## Rattus norvegicus Pyridine nucleotide-disulfide oxidoreductase domain-containing protein 2 (Pyroxd2) [Q68FT3]

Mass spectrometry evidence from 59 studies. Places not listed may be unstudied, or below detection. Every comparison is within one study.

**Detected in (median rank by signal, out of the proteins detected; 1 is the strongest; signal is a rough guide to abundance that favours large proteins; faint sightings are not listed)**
- kidney	rank 140 of 4000 (6 studies, 63 to 170)
- kidney tubules	rank 190 of 5900 (1 study)
- Sertoli cells	rank 190 of 4400 (1 study)
- glomerulus	rank 380 of 6200 (1 study)
- left ventricle	rank 540 of 5400 (1 study)
- heart ventricle	rank 410 of 2100 (1 study)
- right ventricle	rank 560 of 3200 (2 studies, 550 to 570)
- right atrium	rank 800 of 5700 (1 study)
- left atrium	rank 820 of 5600 (1 study)
- heart left ventricle	rank 700 of 3300 (4 studies, 540 to 820)
- liver	rank 800 of 2600 (11 studies, middle half 750 to 910)
- spermatocytes	rank 1200 of 4300 (1 study)
- cerebellar white matter	rank 1300 of 4900 (1 study)
- heart	rank 880 of 2100 (13 studies, middle half 660 to 1000)
- cerebellum molecular layer	rank 1700 of 5100 (1 study)
- spermatids	rank 1700 of 4200 (1 study)
- testis	rank 1400 of 3000 (4 studies, 980 to 1600)
- frontal cortex	rank 2200 of 6700 (1 study)
- neurointermediate lobe of pituitary	rank 2400 of 7400 (2 studies, 1600 to 3300)
- lung	rank 2600 of 7600 (2 studies, 2400 to 2800)
- ovary	rank 1500 of 2400 (1 study)
- primary hepatocytes	rank 1400 of 2200 (1 study)
- cardiomyocytes	rank 1900 of 3500 (2 studies, 810 to 3000)
- spinal cord	rank 2800 of 6200 (3 studies, 2400 to 2900)
- hippocampus	rank 3000 of 6800 (4 studies, 2000 to 5200)
- lateral septum	rank 2200 of 3800 (1 study)
- atrial cardiomyocytes	rank 2400 of 4400 (1 study)
- trigeminal ganglion	rank 2600 of 4800 (1 study)
- submandibular gland	rank 2700 of 4700 (1 study)
- nucleus accumbens	rank 3100 of 4600 (1 study)
- bone marrow mesenchymal stromal cells	rank 5000 of 7300 (1 study)

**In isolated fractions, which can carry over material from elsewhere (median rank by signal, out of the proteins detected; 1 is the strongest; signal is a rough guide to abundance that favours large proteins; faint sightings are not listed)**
- kidney, mitochondria	rank 17 of 810 (1 study)
- outer renal cortex, depleted of abundant proteins	rank 340 of 1500 (1 study)
- right ventricle, mitochondria	rank 450 of 2500 (1 study)
- juxtamedullary renal cortex, depleted of abundant proteins	rank 390 of 1500 (1 study)
- liver, microsomes	rank 990 of 5400 (1 study)
- frontal cortex, synaptosomes	rank 1600 of 6700 (1 study)

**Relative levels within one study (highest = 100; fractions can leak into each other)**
- left ventricle 100, right ventricle 99, right atrium 54, left atrium 43
- kidney 100, liver 10, heart 8, testis 4, down to spleen 1
- kidney 100, testis 4, lung 2

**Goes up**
- NHE6 knockout vs wild type — hippocampus of 8.5-month-old male rats — 1.3-fold (n=7)
- ZSF1 obese HFpEF vs WKY control — liver of rats — 1.9-fold (n=5)

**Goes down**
- angiotumoroid (tumor cells plus microvascular fragments) vs microvascular fragment spheroid — angiotumoroids of primary rat breast tumor cells co-cultured with adipose-derived microvascular fragments in low-attachment culture vs spheroids of rat adipose-derived microvascular fragments grown in low-attachment culture — 2-fold (n=4)

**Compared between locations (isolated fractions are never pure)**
- kidney vs lung — Rattus norvegicus — 110-fold higher (n=8, technical repeats)
- kidney vs liver — Rattus norvegicus — 5.8-fold higher (n=3)
- tubules vs glomeruli, after ex vivo perifusion — Rattus norvegicus — 2.9-fold higher (n=3)
- left atrium vs left ventricle — heart tissue of rats — 2.2-fold lower (n=3)
- liver vs brain — Rattus norvegicus — 8.3-fold higher (n=8, technical repeats)
- lung vs kidney — Rattus norvegicus — 48-fold lower (n=4)
- right atrium vs right ventricle — heart tissue of rats — 1.8-fold lower (n=3)
- skeletal muscle vs heart — Rattus norvegicus — quantified only in heart (n=8, technical repeats)
- testis vs liver, both fresh frozen — Rattus norvegicus — 1.6-fold lower (n=4)
- testis vs kidney — Rattus norvegicus — 22-fold lower (n=4)